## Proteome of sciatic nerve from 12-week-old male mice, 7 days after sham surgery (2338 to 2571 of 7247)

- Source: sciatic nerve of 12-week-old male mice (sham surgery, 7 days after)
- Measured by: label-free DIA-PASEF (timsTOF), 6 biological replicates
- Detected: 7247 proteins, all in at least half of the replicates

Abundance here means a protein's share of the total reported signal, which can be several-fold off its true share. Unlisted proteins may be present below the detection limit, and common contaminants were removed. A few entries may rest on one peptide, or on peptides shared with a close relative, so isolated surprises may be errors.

| gene | accession | description | amount (ppm) | detected in |
| --- | --- | --- | --- | --- |
| Itgb3 | O54890 | Integrin beta-3 | 50 | 6/6 |
| Trim2 | Q9ESN6 | Tripartite motif-containing protein 2 | 50 | 6/6 |
| Acad10 | Q8K370 | Acyl-CoA dehydrogenase family member 10 | 50 | 6/6 |
| Micos13 | Q8R404 | MICOS complex subunit MIC13 | 50 | 6/6 |
| Itpka | Q8R071 | Inositol-trisphosphate 3-kinase A | 50 | 6/6 |
| Emc1 | Q8C7X2 | ER membrane protein complex subunit 1 | 50 | 6/6 |
| Agps | Q8C0I1 | Alkyldihydroxyacetonephosphate synthase, peroxisomal | 50 | 6/6 |
| Cntn2 | Q61330 | Contactin-2 | 50 | 6/6 |
| Dhdh | Q9DBB8 | Trans-1,2-dihydrobenzene-1,2-diol dehydrogenase | 50 | 6/6 |
| Nrbp2 | Q91V36 | Nuclear receptor-binding protein 2 | 50 | 6/6 |
| Cdkn1b | P46414 | Cyclin-dependent kinase inhibitor 1B | 50 | 6/6 |
| Ermp1 | Q3UVK0 | Endoplasmic reticulum metallopeptidase 1 | 50 | 6/6 |
| Fam177a1 | Q8BR63 | Protein FAM177A1 | 50 | 6/6 |
| Nebl | Nebl |  | 50 | 6/6 |
| Stx2 | Q00262 | Syntaxin-2 | 50 | 6/6 |
| Obscn | A2AAJ9 | Obscurin | 50 | 5/6 |
| Lrrc47 | Q505F5 | Leucine-rich repeat-containing protein 47 | 50 | 6/6 |
| Clip2 | Q9Z0H8 | CAP-Gly domain-containing linker protein 2 | 50 | 6/6 |
| mt-Co3 | P00416 | Cytochrome c oxidase subunit 3 | 50 | 6/6 |
| Spag9 | Q58A65 | C-Jun-amino-terminal kinase-interacting protein 4 | 50 | 6/6 |
| Scrn3 | Q3TMH2 | Secernin-3 | 50 | 6/6 |
| Abcg2 | Q7TMS5 | Broad substrate specificity ATP-binding cassette transporter ABCG2 | 50 | 6/6 |
| Lsm4 | Q9QXA5 | U6 snRNA-associated Sm-like protein LSm4 | 50 | 6/6 |
| Dpysl4 | O35098 | Dihydropyrimidinase-related protein 4 | 50 | 6/6 |
| Psmd8 | Q9CX56 | 26S proteasome non-ATPase regulatory subunit 8 | 50 | 6/6 |
| Ptpn23 | Q6PB44 | Tyrosine-protein phosphatase non-receptor type 23 | 50 | 6/6 |
| Gna12 | P27600 | Guanine nucleotide-binding protein subunit alpha-12 | 50 | 6/6 |
| Mpp2/Pals2 | Q9WV34 | MAGUK p55 subfamily member 2 | 50 | 6/6 |
| Luc7l/Luc7l2 | Q9CYI4 | Putative RNA-binding protein Luc7-like 1 | 50 | 6/6 |
| H2bc21/H2bc26/H2bu2 | Q64524 | Histone H2B type 2-E | 50 | 6/6 |
| Eif4g2 | Q62448 | Eukaryotic translation initiation factor 4 gamma 2 | 49 | 6/6 |
| Yars2 | Q8BYL4 | Tyrosine--tRNA ligase, mitochondrial | 49 | 6/6 |
| Brsk2 | Q69Z98 | Serine/threonine-protein kinase BRSK2 | 49 | 6/6 |
| Cul3 | Q9JLV5 | Cullin-3 | 49 | 6/6 |
| Snx9 | Q91VH2 | Sorting nexin-9 | 49 | 6/6 |
| Epb41l1 | Q9Z2H5 | Band 4.1-like protein 1 | 49 | 6/6 |
| Trip10 | Q8CJ53 | Cdc42-interacting protein 4 | 49 | 6/6 |
| Ufd1 | P70362 | Ubiquitin recognition factor in ER-associated degradation protein 1 | 49 | 6/6 |
| Dhrs7 | Q9CXR1 | Dehydrogenase/reductase SDR family member 7 | 49 | 6/6 |
| Arhgef6/Arhgef7 | Q8K4I3 | Rho guanine nucleotide exchange factor 6 | 49 | 6/6 |
| Atad1 | Q9D5T0 | Outer mitochondrial transmembrane helix translocase | 49 | 6/6 |
| Pgm2 | Q7TSV4 | Phosphopentomutase | 49 | 6/6 |
| Nop56 | Q9D6Z1 | Nucleolar protein 56 | 49 | 6/6 |
| Msra | Q9D6Y7 | Mitochondrial peptide methionine sulfoxide reductase | 49 | 6/6 |
| Swap70 | Q6A028 | Switch-associated protein 70 | 49 | 6/6 |
| Lnpep | Q8C129 | Leucyl-cystinyl aminopeptidase | 49 | 6/6 |
| Srgap2 | Q91Z67 | SLIT-ROBO Rho GTPase-activating protein 2 | 49 | 6/6 |
| Pef1 | Q8BFY6 | Peflin | 49 | 6/6 |
| Abhd4 | Q8VD66 | (Lyso)-N-acylphosphatidylethanolamine lipase | 49 | 6/6 |
| Ap3b1 | Q9Z1T1 | AP-3 complex subunit beta-1 | 49 | 6/6 |
| Lpar1 | P61793 | Lysophosphatidic acid receptor 1 | 49 | 6/6 |
| Arfgap2 | Q99K28 | ADP-ribosylation factor GTPase-activating protein 2 | 49 | 6/6 |
| Crtap | Q9CYD3 | Cartilage-associated protein | 49 | 6/6 |
| Ociad1 | Q9CRD0 | OCIA domain-containing protein 1 | 49 | 6/6 |
| Ank1 | Q02357 | Ankyrin-1 | 49 | 6/6 |
| Lyn | P25911 | Tyrosine-protein kinase Lyn | 49 | 6/6 |
| Gfm1 | Q8K0D5 | Elongation factor G, mitochondrial | 49 | 6/6 |
| Afg3l2 | Q8JZQ2 | Mitochondrial inner membrane m-AAA protease component AFG3L2 | 49 | 6/6 |
| Setd7 | Q8VHL1 | Histone-lysine N-methyltransferase SETD7 | 49 | 6/6 |
| Pabpn1 | Q8CCS6 | Polyadenylate-binding protein 2 | 49 | 6/6 |
| Vamp5 | Q9Z2P8 | Vesicle-associated membrane protein 5 | 49 | 6/6 |
| Fxr1 | Q61584 | RNA-binding protein FXR1 | 49 | 6/6 |
| Eif2b2 | Q99LD9 | Translation initiation factor eIF2B subunit beta | 49 | 6/6 |
| Rangap1 | P46061 | Ran GTPase-activating protein 1 | 49 | 6/6 |
| Pdia5 | Q921X9 | Protein disulfide-isomerase A5 | 48 | 6/6 |
| Gsta3 | P30115 | Glutathione S-transferase A3 | 48 | 6/6 |
| Tnc | Q80YX1 | Tenascin | 48 | 6/6 |
| Pdxdc1 | Q99K01 | Pyridoxal-dependent decarboxylase domain-containing protein 1 | 48 | 6/6 |
| Grn | P28798 | Progranulin | 48 | 6/6 |
| Slc25a13 | Q9QXX4 | Electrogenic aspartate/glutamate antiporter SLC25A13, mitochondrial | 48 | 6/6 |
| Igfbp5 | Q07079 | Insulin-like growth factor-binding protein 5 | 48 | 6/6 |
| Sspn | Q62147 | Sarcospan | 48 | 6/6 |
| Pnpo | Q91XF0 | Pyridoxine-5'-phosphate oxidase | 48 | 6/6 |
| Cryz | P47199 | Quinone oxidoreductase | 48 | 6/6 |
| Poglut3 | G5E897 | Protein O-glucosyltransferase 3 | 48 | 6/6 |
| Apool | Q78IK4 | MICOS complex subunit Mic27 | 48 | 6/6 |
| Bphl | Q8R164 | Serine hydrolase BPHL | 48 | 6/6 |
| Bola2 | Q8BGS2 | BolA-like protein 2 | 48 | 6/6 |
| Dcun1d1 | Q9QZ73 | DCN1-like protein 1 | 48 | 6/6 |
| Ppp2r5e | Q61151 | Serine/threonine-protein phosphatase 2A 56 kDa regulatory subunit epsilon isoform | 48 | 6/6 |
| Ebp | P70245 | 3-beta-hydroxysteroid-Delta(8),Delta(7)-isomerase | 48 | 6/6 |
| Tm9sf3 | Q9ET30 | Transmembrane 9 superfamily member 3 | 48 | 6/6 |
| Gsk3a/Gsk3b | Q2NL51 | Glycogen synthase kinase-3 alpha | 48 | 6/6 |
| Palld | Q9ET54 | Palladin | 48 | 6/6 |
| Farsb | Q9WUA2 | Phenylalanine--tRNA ligase beta subunit | 48 | 6/6 |
| Emb | P21995 | Embigin | 48 | 6/6 |
| Nln | Q91YP2 | Neurolysin, mitochondrial | 48 | 6/6 |
| Znf207 | Q9JMD0 | BUB3-interacting and GLEBS motif-containing protein ZNF207 | 48 | 6/6 |
| H2-Q8/H2-Q9 | P14430 | H-2 class I histocompatibility antigen, Q8 alpha chain | 48 | 6/6 |
| Pir | Q9D711 | Pirin | 48 | 6/6 |
| Samm50 | Q8BGH2 | Sorting and assembly machinery component 50 homolog | 48 | 6/6 |
| Acsf2 | Q8VCW8 | Medium-chain acyl-CoA ligase ACSF2, mitochondrial | 48 | 6/6 |
| Vasp | P70460 | Vasodilator-stimulated phosphoprotein | 48 | 6/6 |
| Mecr | Q9DCS3 | Enoyl-[acyl-carrier-protein] reductase, mitochondrial | 48 | 6/6 |
| Mtmr9 | Q9Z2D0 | Myotubularin-related protein 9 | 48 | 6/6 |
| Ncstn | P57716 | Nicastrin | 48 | 6/6 |
| Vwf | Q8CIZ8 | von Willebrand factor | 48 | 6/6 |
| Igf2r | Q07113 | Cation-independent mannose-6-phosphate receptor | 48 | 6/6 |
| Yif1b | Q9CX30 | Protein YIF1B | 48 | 6/6 |
| Scamp4 | Q9JKV5 | Secretory carrier-associated membrane protein 4 | 48 | 6/6 |
| Clybl | Q8R4N0 | Citramalyl-CoA lyase, mitochondrial | 48 | 6/6 |
| Nipsnap3b | Q9CQE1 | Protein NipSnap homolog 3B | 48 | 6/6 |
| Ncoa5 | Q91W39 | Nuclear receptor coactivator 5 | 47 | 6/6 |
| Gpc4/Gpc6 | P51655 | Glypican-4 | 47 | 6/6 |
| Ephx2 | P34914 | Bifunctional epoxide hydrolase 2 | 47 | 6/6 |
| Gabarap/Gabarapl1/Gabarapl2 | Q9DCD6 | Gamma-aminobutyric acid receptor-associated protein | 47 | 6/6 |
| Araf | P04627 | Serine/threonine-protein kinase A-Raf | 47 | 6/6 |
| Syk | P48025 | Tyrosine-protein kinase SYK | 47 | 6/6 |
| Sltm | Q8CH25 | SAFB-like transcription modulator | 47 | 5/6 |
| Rraga/Rragb | Q80X95 | Ras-related GTP-binding protein A | 47 | 6/6 |
| Rab3d | P35276 | Ras-related protein Rab-3D | 47 | 6/6 |
| Myd88 | P22366 | Myeloid differentiation primary response protein MyD88 | 47 | 6/6 |
| Ghitm | Q91VC9 | Growth hormone-inducible transmembrane protein | 47 | 6/6 |
| Ddi2 | A2ADY9 | Protein DDI1 homolog 2 | 47 | 6/6 |
| Lsm2 | O35900 | U6 snRNA-associated Sm-like protein LSm2 | 47 | 6/6 |
| Atp1b2 | P14231 | Sodium/potassium-transporting ATPase subunit beta-2 | 47 | 6/6 |
| Paip1 | Q8VE62 | Polyadenylate-binding protein-interacting protein 1 | 47 | 6/6 |
| Tapbp | Q9R233 | Tapasin | 47 | 6/6 |
| Tbc1d10b | Q8BHL3 | TBC1 domain family member 10B | 47 | 6/6 |
| Efemp2 | Q9WVJ9 | EGF-containing fibulin-like extracellular matrix protein 2 | 47 | 6/6 |
| Them5 | Q9CQJ0 | Acyl-coenzyme A thioesterase THEM5 | 47 | 6/6 |
| Naaa | Q9D7V9 | N-acylethanolamine-hydrolyzing acid amidase | 47 | 6/6 |
| Scarb2 | O35114 | Lysosome membrane protein 2 | 47 | 6/6 |
| Vps18 | Q8R307 | Vacuolar protein sorting-associated protein 18 homolog | 47 | 6/6 |
| Tmod1 | P49813 | Tropomodulin-1 | 47 | 6/6 |
| Farsa | Q8C0C7 | Phenylalanine--tRNA ligase alpha subunit | 47 | 6/6 |
| Fcgr2 | P08101 | Low affinity immunoglobulin gamma Fc region receptor II | 47 | 6/6 |
| Dpp7 | Q9ET22 | Dipeptidyl peptidase 2 | 47 | 6/6 |
| Vps36 | Q91XD6 | Vacuolar protein-sorting-associated protein 36 | 47 | 6/6 |
| Lztfl1 | Q9JHQ5 | Leucine zipper transcription factor-like protein 1 | 47 | 6/6 |
| Tsr2 | Q8C8T8 | Pre-rRNA-processing protein TSR2 homolog | 47 | 6/6 |
| Slc25a22 | Q9D6M3 | Mitochondrial glutamate carrier 1 | 47 | 6/6 |
| Dis3l2 | Q8CI75 | DIS3-like exonuclease 2 | 47 | 6/6 |
| Rab4b | Q91ZR1 | Ras-related protein Rab-4B | 47 | 6/6 |
| Otud7b | B2RUR8 | OTU domain-containing protein 7B | 47 | 6/6 |
| Pycard | Q9EPB4 | Apoptosis-associated speck-like protein containing a CARD | 46 | 6/6 |
| Ppp2r5b | Q6PD28 | Serine/threonine-protein phosphatase 2A 56 kDa regulatory subunit beta isoform | 46 | 6/6 |
| Eef1akmt2 | Q9D853 | EEF1A lysine methyltransferase 2 | 46 | 5/6 |
| Cdc5l | Q6A068 | Cell division cycle 5-like protein | 46 | 6/6 |
| Emilin1 | Q99K41 | EMILIN-1 | 46 | 6/6 |
| Srp68 | Q8BMA6 | Signal recognition particle subunit SRP68 | 46 | 6/6 |
| Sh3kbp1 | Q8R550 | SH3 domain-containing kinase-binding protein 1 | 46 | 6/6 |
| Tm9sf2 | P58021 | Transmembrane 9 superfamily member 2 | 46 | 6/6 |
| Plekha7 | Q3UIL6 | Pleckstrin homology domain-containing family A member 7 | 46 | 6/6 |
| Bag1 | Q60739 | BAG family molecular chaperone regulator 1 | 46 | 6/6 |
| Ctbs | Q8R242 | Di-N-acetylchitobiase | 46 | 6/6 |
| Cds2 | Q99L43 | Phosphatidate cytidylyltransferase 2 | 46 | 6/6 |
| Stim1 | P70302 | Stromal interaction molecule 1 | 46 | 6/6 |
| Nudt21 | Q9CQF3 | Cleavage and polyadenylation specificity factor subunit 5 | 46 | 6/6 |
| Atp6v1f | Q9D1K2 | V-type proton ATPase subunit F | 46 | 6/6 |
| Pcnp | Q6P8I4 | PEST proteolytic signal-containing nuclear protein | 46 | 6/6 |
| Aamdc | Q8R0P4 | Mth938 domain-containing protein | 46 | 6/6 |
| Gbp1/Gbp2 | Q01514 | Guanylate-binding protein 1 | 46 | 6/6 |
| Kcna1 | P16388 | Potassium voltage-gated channel subfamily A member 1 | 46 | 6/6 |
| Smchd1 | Q6P5D8 | Structural maintenance of chromosomes flexible hinge domain-containing protein 1 | 46 | 6/6 |
| Tnnc1 | P19123 | Troponin C, slow skeletal and cardiac muscles | 46 | 3/6 |
| Tmx4 | Q8C0L0 | Thioredoxin-related transmembrane protein 4 | 46 | 6/6 |
| Gmppa | Q922H4 | Mannose-1-phosphate guanylyltransferase regulatory subunit alpha | 46 | 6/6 |
| Pspc1 | Q8R326 | Paraspeckle component 1 | 46 | 6/6 |
| F10 | O88947 | Coagulation factor X | 46 | 6/6 |
| Lnpk | Q7TQ95 | Endoplasmic reticulum junction formation protein lunapark | 46 | 6/6 |
| Acad9 | Q8JZN5 | Complex I assembly factor ACAD9, mitochondrial | 46 | 6/6 |
| Prkag1 | O54950 | 5'-AMP-activated protein kinase subunit gamma-1 | 46 | 6/6 |
| Map2k3/Map2k6 | O09110 | Dual specificity mitogen-activated protein kinase kinase 3 | 46 | 6/6 |
| Fkbp7 | O54998 | Peptidyl-prolyl cis-trans isomerase FKBP7 | 46 | 6/6 |
| Tomm40 | Q9QYA2 | Mitochondrial import receptor subunit TOM40 homolog | 46 | 6/6 |
| Mapk9 | Q9WTU6 | Mitogen-activated protein kinase 9 | 46 | 6/6 |
| Drg2 | Q9QXB9 | Developmentally-regulated GTP-binding protein 2 | 45 | 6/6 |
| Snx4 | Q91YJ2 | Sorting nexin-4 | 45 | 6/6 |
| Hepacam | Q640R3 | Hepatic and glial cell adhesion molecule | 45 | 6/6 |
| Prpsap2 | Q8R574 | Phosphoribosyl pyrophosphate synthase-associated protein 2 | 45 | 6/6 |
| Lbp | Q61805 | Lipopolysaccharide-binding protein | 45 | 6/6 |
| Agt | P11859 | Angiotensinogen | 45 | 6/6 |
| Ifitm2 | Q99J93 | Interferon-induced transmembrane protein 2 | 45 | 6/6 |
| Cryzl2 | Q3UNZ8 | Quinone oxidoreductase-like protein 2 | 45 | 6/6 |
| Map2k2 | Q63932 | Dual specificity mitogen-activated protein kinase kinase 2 | 45 | 6/6 |
| Plxnb1 | Q8CJH3 | Plexin-B1 | 45 | 6/6 |
| Hsd17b8 | P50171 | (3R)-3-hydroxyacyl-CoA dehydrogenase | 45 | 6/6 |
| Mydgf | Q9CPT4 | Myeloid-derived growth factor | 45 | 6/6 |
| Nck1 | Q99M51 | SH2/SH3 adapter protein Nck1 | 45 | 6/6 |
| F12 | Q80YC5 | Coagulation factor XII | 45 | 6/6 |
| Mtx1 | P47802 | Metaxin-1 | 45 | 6/6 |
| Cyba | Q61462 | Cytochrome b-245 light chain | 45 | 5/6 |
| Xpo7 | Q9EPK7 | Exportin-7 | 45 | 6/6 |
| Rnf213 | E9Q555 | E3 ubiquitin-protein ligase RNF213 | 45 | 6/6 |
| Mvk | Q9R008 | Mevalonate kinase | 45 | 6/6 |
| Kirrel1 | Q80W68 | Kin of IRRE-like protein 1 | 45 | 6/6 |
| Psph | Q99LS3 | Phosphoserine phosphatase | 45 | 6/6 |
| Dctn5 | Q9QZB9 | Dynactin subunit 5 | 45 | 6/6 |
| Pcyox1l | Q8C7K6 | Prenylcysteine oxidase 1-like | 45 | 6/6 |
| Nomo1 | Q6GQT9 | BOS complex subunit NOMO1 | 45 | 6/6 |
| L2hgdh | Q91YP0 | L-2-hydroxyglutarate dehydrogenase, mitochondrial | 45 | 6/6 |
| Slc35b2 | Q91ZN5 | Adenosine 3'-phospho 5'-phosphosulfate transporter 1 | 45 | 6/6 |
| Dock7 | Q8R1A4 | Dedicator of cytokinesis protein 7 | 45 | 6/6 |
| Acbd3 | Q8BMP6 | Golgi resident protein GCP60 | 45 | 6/6 |
| Selenop | P70274 | Selenoprotein P | 45 | 6/6 |
| Dcakd | Q8BHC4 | Dephospho-CoA kinase domain-containing protein | 45 | 6/6 |
| Arhgef10 | Q8C033 | Rho guanine nucleotide exchange factor 10 | 45 | 6/6 |
| Dnajc11 | Q5U458 | DnaJ homolog subfamily C member 11 | 45 | 6/6 |
| Slc27a4 | Q91VE0 | Long-chain fatty acid transport protein 4 | 45 | 6/6 |
| H2-K1 | H2-K1 |  | 45 | 6/6 |
| Crabp2 | P22935 | Cellular retinoic acid-binding protein 2 | 45 | 6/6 |
| Gabarapl1 | Q8R3R8 | Gamma-aminobutyric acid receptor-associated protein-like 1 | 45 | 6/6 |
| Man2b1 | O09159 | Lysosomal alpha-mannosidase | 45 | 6/6 |
| Ripk3 | Q9QZL0 | Receptor-interacting serine/threonine-protein kinase 3 | 45 | 5/6 |
| Fubp1 | Q91WJ8 | Far upstream element-binding protein 1 | 45 | 6/6 |
| Txn2 | P97493 | Thioredoxin, mitochondrial | 45 | 6/6 |
| Gbp4/Gbp6/Gbp7 | A4UUI3 | Guanylate-binding protein 4 | 45 | 6/6 |
| Mrps36 | Mrps36 |  | 45 | 6/6 |
| Smtn | Q921U8 | Smoothelin | 45 | 6/6 |
| Csf1r | P09581 | Macrophage colony-stimulating factor 1 receptor | 45 | 6/6 |
| Pycr2 | Q922Q4 | Pyrroline-5-carboxylate reductase 2 | 44 | 6/6 |
| Tma7 | Q8K003 | Translation machinery-associated protein 7 | 44 | 6/6 |
| Selenoi | Q80TA1 | Ethanolaminephosphotransferase 1 | 44 | 6/6 |
| Vta1 | Q9CR26 | Vacuolar protein sorting-associated protein VTA1 homolog | 44 | 6/6 |
| Smc3 | Q9CW03 | Structural maintenance of chromosomes protein 3 | 44 | 6/6 |
| Chtop | Q9CY57 | Chromatin target of PRMT1 protein | 44 | 6/6 |
| Cd248 | Q91V98 | Endosialin | 44 | 6/6 |
| Mup3 | P04939 | Major urinary protein 3 | 44 | 6/6 |
| Itpr1/Itpr2/Itpr3 | P11881 | Inositol 1,4,5-trisphosphate-gated calcium channel ITPR1 | 44 | 6/6 |
| Papss1 | Q60967 | Bifunctional 3'-phosphoadenosine 5'-phosphosulfate synthase 1 | 44 | 6/6 |
| Svip | Q3UZP4 | Small VCP/p97-interacting protein | 44 | 6/6 |
| Hdac1/Hdac2 | O09106 | Histone deacetylase 1 | 44 | 6/6 |
| Psmb10 | O35955 | Proteasome subunit beta type-10 | 44 | 6/6 |
| Podn | Q7TQ62 | Podocan | 44 | 6/6 |
| Col6a6 | Q8C6K9 | Collagen alpha-6(VI) chain | 44 | 6/6 |
| Hspa12b | Q9CZJ2 | Heat shock 70 kDa protein 12B | 44 | 6/6 |
| Ubxn6 | Q99PL6 | UBX domain-containing protein 6 | 44 | 6/6 |
| Guk1 | Q64520 | Guanylate kinase | 44 | 6/6 |
| Arhgef17 | Q80U35 | Rho guanine nucleotide exchange factor 17 | 44 | 6/6 |
| Diras1 | Q91Z61 | GTP-binding protein Di-Ras1 | 44 | 6/6 |
| Sf1 | Q64213 | Splicing factor 1 | 44 | 6/6 |
| Cybc1 | Q3TYS2 | Cytochrome b-245 chaperone 1 | 44 | 6/6 |
| Pycr3 | Q9DCC4 | Pyrroline-5-carboxylate reductase 3 | 44 | 6/6 |